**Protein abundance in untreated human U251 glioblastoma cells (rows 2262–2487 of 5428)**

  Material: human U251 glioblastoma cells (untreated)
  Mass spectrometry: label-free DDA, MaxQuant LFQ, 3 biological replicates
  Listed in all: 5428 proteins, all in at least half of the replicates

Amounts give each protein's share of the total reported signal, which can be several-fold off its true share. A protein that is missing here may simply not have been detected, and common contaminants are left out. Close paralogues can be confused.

{"gene_name": "CUL2", "amount (ppm)": 48}
{"gene_name": "EXOC5", "amount (ppm)": 48}
{"gene_name": "TOR1A", "amount (ppm)": 48}
{"gene_name": "NCOR1", "amount (ppm)": 48}
{"gene_name": "MPST", "amount (ppm)": 48}
{"gene_name": "HK2", "amount (ppm)": 48}
{"gene_name": "LRRFIP2", "amount (ppm)": 48}
{"gene_name": "GPT2", "amount (ppm)": 48}
{"gene_name": "CEBPZ", "amount (ppm)": 48}
{"gene_name": "RMDN3", "amount (ppm)": 48}
{"gene_name": "STUB1", "amount (ppm)": 47}
{"gene_name": "AARSD1", "amount (ppm)": 47}
{"gene_name": "UQCRH/UQCRHL", "amount (ppm)": 47}
{"gene_name": "ARPC1A", "amount (ppm)": 47}
{"gene_name": "RNPS1", "amount (ppm)": 47}
{"gene_name": "GLUL", "amount (ppm)": 47}
{"gene_name": "TACC1", "amount (ppm)": 47}
{"gene_name": "MTHFD2", "amount (ppm)": 47}
{"gene_name": "HSPBP1", "amount (ppm)": 47}
{"gene_name": "SF3B4", "amount (ppm)": 47}
{"gene_name": "SF3B6", "amount (ppm)": 47}
{"gene_name": "GPX8", "amount (ppm)": 47}
{"gene_name": "FBLIM1", "amount (ppm)": 47}
{"gene_name": "UBXN4", "amount (ppm)": 47}
{"gene_name": "POLR1C", "amount (ppm)": 47}
{"gene_name": "PIN4", "amount (ppm)": 47}
{"gene_name": "ERCC6L", "amount (ppm)": 47}
{"gene_name": "NFIX", "amount (ppm)": 47}
{"gene_name": "PRPSAP1", "amount (ppm)": 47}
{"gene_name": "MID1", "amount (ppm)": 47}
{"gene_name": "FANCI", "amount (ppm)": 47}
{"gene_name": "QTRT2", "amount (ppm)": 47}
{"gene_name": "DNMBP", "amount (ppm)": 47}
{"gene_name": "RLIG1", "amount (ppm)": 47}
{"gene_name": "CLPP", "amount (ppm)": 47}
{"gene_name": "MORF4L1", "amount (ppm)": 47}
{"gene_name": "CLPB", "amount (ppm)": 47}
{"gene_name": "DCTN3", "amount (ppm)": 46}
{"gene_name": "TOMM5", "amount (ppm)": 46}
{"gene_name": "SDF2L1", "amount (ppm)": 46}
{"gene_name": "IFIT5", "amount (ppm)": 46}
{"gene_name": "ADAM9", "amount (ppm)": 46}
{"gene_name": "DENR", "amount (ppm)": 46}
{"gene_name": "ARHGAP17", "amount (ppm)": 46}
{"gene_name": "SAP18", "amount (ppm)": 46}
{"gene_name": "PPIH", "amount (ppm)": 46}
{"gene_name": "MAP7D1", "amount (ppm)": 46}
{"gene_name": "CSNK1A1", "amount (ppm)": 46}
{"gene_name": "PTRHD1", "amount (ppm)": 46}
{"gene_name": "RAB31", "amount (ppm)": 46}
{"gene_name": "MRPL50", "amount (ppm)": 46}
{"gene_name": "NOL3", "amount (ppm)": 46}
{"gene_name": "SPTLC1", "amount (ppm)": 46}
{"gene_name": "UBR5", "amount (ppm)": 46}
{"gene_name": "FTSJ3", "amount (ppm)": 46}
{"gene_name": "STAT2", "amount (ppm)": 46}
{"gene_name": "SRGAP2", "amount (ppm)": 46}
{"gene_name": "NOC3L", "amount (ppm)": 46}
{"gene_name": "CHCHD2/CHCHD2P9", "amount (ppm)": 46}
{"gene_name": "EPDR1", "amount (ppm)": 46}
{"gene_name": "NPC1", "amount (ppm)": 46}
{"gene_name": "ADD3", "amount (ppm)": 46}
{"gene_name": "UBLCP1", "amount (ppm)": 46}
{"gene_name": "ABHD14B", "amount (ppm)": 46}
{"gene_name": "BIN1", "amount (ppm)": 46}
{"gene_name": "EIF2B5", "amount (ppm)": 46}
{"gene_name": "MTX2", "amount (ppm)": 46}
{"gene_name": "CAV2", "amount (ppm)": 46}
{"gene_name": "IK", "amount (ppm)": 46}
{"gene_name": "MRPL43", "amount (ppm)": 45}
{"gene_name": "HSP90AA4P", "amount (ppm)": 45}
{"gene_name": "EMC2", "amount (ppm)": 45}
{"gene_name": "TAP1", "amount (ppm)": 45}
{"gene_name": "IFITM3", "amount (ppm)": 45}
{"gene_name": "SF3A2", "amount (ppm)": 45}
{"gene_name": "DR1", "amount (ppm)": 45}
{"gene_name": "USP8", "amount (ppm)": 45}
{"gene_name": "POLE3", "amount (ppm)": 45}
{"gene_name": "MRPL58", "amount (ppm)": 45}
{"gene_name": "TMEM214", "amount (ppm)": 45}
{"gene_name": "PUM1", "amount (ppm)": 45}
{"gene_name": "SEC24B", "amount (ppm)": 45}
{"gene_name": "AFAP1", "amount (ppm)": 45}
{"gene_name": "ISG15", "amount (ppm)": 45}
{"gene_name": "CUL3", "amount (ppm)": 45}
{"gene_name": "GFPT2", "amount (ppm)": 45}
{"gene_name": "NHP2", "amount (ppm)": 45}
{"gene_name": "PHF5A", "amount (ppm)": 44}
{"gene_name": "GNG12", "amount (ppm)": 44}
{"gene_name": "PYCR1", "amount (ppm)": 44}
{"gene_name": "NCDN", "amount (ppm)": 44}
{"gene_name": "VTA1", "amount (ppm)": 44}
{"gene_name": "HDAC2", "amount (ppm)": 44}
{"gene_name": "PURA", "amount (ppm)": 44}
{"gene_name": "VPS26B", "amount (ppm)": 44}
{"gene_name": "ARFGAP1", "amount (ppm)": 44}
{"gene_name": "NCOA5", "amount (ppm)": 44}
{"gene_name": "RAD23A", "amount (ppm)": 44}
{"gene_name": "ATP6AP2", "amount (ppm)": 44}
{"gene_name": "MAPK14", "amount (ppm)": 44}
{"gene_name": "AP3S1", "amount (ppm)": 44}
{"gene_name": "KCMF1", "amount (ppm)": 44}
{"gene_name": "TIMM8B", "amount (ppm)": 44}
{"gene_name": "SNX27", "amount (ppm)": 44}
{"gene_name": "CDK6", "amount (ppm)": 44}
{"gene_name": "SEPHS1", "amount (ppm)": 44}
{"gene_name": "EXOSC7", "amount (ppm)": 44}
{"gene_name": "DNAJA3", "amount (ppm)": 44}
{"gene_name": "RRP1B", "amount (ppm)": 44}
{"gene_name": "NEXN", "amount (ppm)": 44}
{"gene_name": "TBC1D9B", "amount (ppm)": 44}
{"gene_name": "LIG1", "amount (ppm)": 44}
{"gene_name": "LRRC40", "amount (ppm)": 44}
{"gene_name": "FUCA1", "amount (ppm)": 43}
{"gene_name": "CSTF3", "amount (ppm)": 43}
{"gene_name": "PUS7", "amount (ppm)": 43}
{"gene_name": "RMDN1", "amount (ppm)": 43}
{"gene_name": "PLS1", "amount (ppm)": 43}
{"gene_name": "WDR26", "amount (ppm)": 43}
{"gene_name": "NUBP2", "amount (ppm)": 43}
{"gene_name": "RAB11B", "amount (ppm)": 43}
{"gene_name": "TOLLIP", "amount (ppm)": 43}
{"gene_name": "DRAP1", "amount (ppm)": 43}
{"gene_name": "GRIPAP1", "amount (ppm)": 43}
{"gene_name": "TMEM205", "amount (ppm)": 43}
{"gene_name": "LRP8", "amount (ppm)": 43}
{"gene_name": "DPM1", "amount (ppm)": 43}
{"gene_name": "SLC38A10", "amount (ppm)": 43}
{"gene_name": "AQR", "amount (ppm)": 43}
{"gene_name": "PM20D2", "amount (ppm)": 43}
{"gene_name": "HACD2", "amount (ppm)": 43}
{"gene_name": "PHKB", "amount (ppm)": 43}
{"gene_name": "NUP50", "amount (ppm)": 43}
{"gene_name": "MAP3K4", "amount (ppm)": 43}
{"gene_name": "MRPS34", "amount (ppm)": 43}
{"gene_name": "TXNDC9", "amount (ppm)": 43}
{"gene_name": "EPN1", "amount (ppm)": 43}
{"gene_name": "DHCR7", "amount (ppm)": 43}
{"gene_name": "SSU72", "amount (ppm)": 43}
{"gene_name": "GPD1L", "amount (ppm)": 43}
{"gene_name": "ERAP1", "amount (ppm)": 43}
{"gene_name": "COL5A1", "amount (ppm)": 43}
{"gene_name": "CSRP2", "amount (ppm)": 43}
{"gene_name": "SPAG5", "amount (ppm)": 43}
{"gene_name": "CISD2", "amount (ppm)": 42}
{"gene_name": "EBNA1BP2", "amount (ppm)": 42}
{"gene_name": "EIF2AK4", "amount (ppm)": 42}
{"gene_name": "TKFC", "amount (ppm)": 42}
{"gene_name": "SPC25", "amount (ppm)": 42}
{"gene_name": "MARCHF5", "amount (ppm)": 42}
{"gene_name": "TRIP11", "amount (ppm)": 42}
{"gene_name": "SCFD1", "amount (ppm)": 42}
{"gene_name": "RALA", "amount (ppm)": 42}
{"gene_name": "SHC1", "amount (ppm)": 42}
{"gene_name": "CHMP2A", "amount (ppm)": 42}
{"gene_name": "HS1BP3", "amount (ppm)": 42}
{"gene_name": "EML1", "amount (ppm)": 42}
{"gene_name": "MAGT1", "amount (ppm)": 42}
{"gene_name": "RETSAT", "amount (ppm)": 42}
{"gene_name": "PSMG1", "amount (ppm)": 42}
{"gene_name": "GUK1", "amount (ppm)": 42}
{"gene_name": "TASOR", "amount (ppm)": 42}
{"gene_name": "STX4", "amount (ppm)": 42}
{"gene_name": "PDHX", "amount (ppm)": 42}
{"gene_name": "COPS7A", "amount (ppm)": 42}
{"gene_name": "RBM28", "amount (ppm)": 42}
{"gene_name": "STRN3", "amount (ppm)": 42}
{"gene_name": "CTNNBL1", "amount (ppm)": 42}
{"gene_name": "VAV2", "amount (ppm)": 41}
{"gene_name": "EHBP1", "amount (ppm)": 41}
{"gene_name": "PPP6R1", "amount (ppm)": 41}
{"gene_name": "NIF3L1", "amount (ppm)": 41}
{"gene_name": "ABCB6", "amount (ppm)": 41}
{"gene_name": "RIF1", "amount (ppm)": 41}
{"gene_name": "KIF2A", "amount (ppm)": 41}
{"gene_name": "NAGA", "amount (ppm)": 41}
{"gene_name": "L3HYPDH", "amount (ppm)": 41}
{"gene_name": "VPS51", "amount (ppm)": 41}
{"gene_name": "STX5", "amount (ppm)": 41}
{"gene_name": "SMARCA1", "amount (ppm)": 41}
{"gene_name": "SOX2", "amount (ppm)": 41}
{"gene_name": "SUN1", "amount (ppm)": 41}
{"gene_name": "LSM6", "amount (ppm)": 41}
{"gene_name": "UTP20", "amount (ppm)": 41}
{"gene_name": "SRSF11", "amount (ppm)": 41}
{"gene_name": "RIPOR1", "amount (ppm)": 41}
{"gene_name": "LSM14A", "amount (ppm)": 41}
{"gene_name": "MARK2", "amount (ppm)": 41}
{"gene_name": "PBXIP1", "amount (ppm)": 41}
{"gene_name": "GTF2F1", "amount (ppm)": 41}
{"gene_name": "ADNP", "amount (ppm)": 41}
{"gene_name": "DHX16", "amount (ppm)": 41}
{"gene_name": "HEATR3", "amount (ppm)": 41}
{"gene_name": "MRPL44", "amount (ppm)": 41}
{"gene_name": "DNAJC10", "amount (ppm)": 41}
{"gene_name": "PRC1", "amount (ppm)": 41}
{"gene_name": "TATDN1", "amount (ppm)": 41}
{"gene_name": "RIPK1", "amount (ppm)": 41}
{"gene_name": "ARMC1", "amount (ppm)": 40}
{"gene_name": "ARID1A", "amount (ppm)": 40}
{"gene_name": "SYMPK", "amount (ppm)": 40}
{"gene_name": "PAPSS1", "amount (ppm)": 40}
{"gene_name": "NOC2L", "amount (ppm)": 40}
{"gene_name": "UBE2A", "amount (ppm)": 40}
{"gene_name": "PACS1", "amount (ppm)": 40}
{"gene_name": "MRPL38", "amount (ppm)": 40}
{"gene_name": "PNPLA6", "amount (ppm)": 40}
{"gene_name": "TIMM9", "amount (ppm)": 40}
{"gene_name": "GAR1", "amount (ppm)": 40}
{"gene_name": "SLFN5", "amount (ppm)": 40}
{"gene_name": "DIP2B", "amount (ppm)": 40}
{"gene_name": "VAMP7", "amount (ppm)": 40}
{"gene_name": "UTP15", "amount (ppm)": 40}
{"gene_name": "PLCB1", "amount (ppm)": 40}
{"gene_name": "SLC25A12", "amount (ppm)": 40}
{"gene_name": "MYO9B", "amount (ppm)": 40}
{"gene_name": "PPP4C", "amount (ppm)": 40}
{"gene_name": "OGFR", "amount (ppm)": 40}
{"gene_name": "DCAF7", "amount (ppm)": 40}
{"gene_name": "UBXN7", "amount (ppm)": 40}
{"gene_name": "NAA25", "amount (ppm)": 40}
{"gene_name": "CPT2", "amount (ppm)": 40}
{"gene_name": "KXD1", "amount (ppm)": 40}
{"gene_name": "JMJD6", "amount (ppm)": 40}
{"gene_name": "WDR81", "amount (ppm)": 40}
{"gene_name": "TRAPPC3", "amount (ppm)": 40}